TCDM_06407, Acyl-CoA dehydrogenase in Trypanosoma cruzi

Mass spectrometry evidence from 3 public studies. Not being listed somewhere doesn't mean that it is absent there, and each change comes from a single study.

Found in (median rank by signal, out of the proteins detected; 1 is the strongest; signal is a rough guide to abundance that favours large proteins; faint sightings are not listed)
- cultured cells (Trypanosoma cruzi with Rattus norvegicus): rank 56 of 3100 (1 study)
- cultured cells: rank 140 of 3200 (3 studies, 130 to 390)
- cultured cells: rank 360 of 1900 (1 study)

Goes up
- metacyclic trypomastigotes vs epimastigotes — Trypanosoma cruzi Sylvio X10 metacyclic trypomastigotes purified from culture vs Trypanosoma cruzi Sylvio X10 epimastigotes from axenic culture — 1.9x (n=4)
- amastigotes vs epimastigotes — Trypanosoma cruzi Sylvio X10 amastigotes purified from infected H9-C2 cardiomyocyte cultures vs Trypanosoma cruzi Sylvio X10 epimastigotes from axenic culture — 1.8x (n=4)